# Chlorocebus sabaeus LRCH3 Leucine rich repeats and calponin homology domain containing 3

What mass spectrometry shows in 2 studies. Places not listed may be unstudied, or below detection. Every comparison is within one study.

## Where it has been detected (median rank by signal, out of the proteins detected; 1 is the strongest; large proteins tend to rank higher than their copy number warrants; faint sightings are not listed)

Vero E6 cells (Chlorocebus sabaeus with Severe acute respiratory syndrome coronavirus 2)	no. 2200 of 6100 (1 study)
Vero E6 cells	no. 2400 of 6100 (1 study)
COS-7 cells	no. 4900 of 7900 (1 study)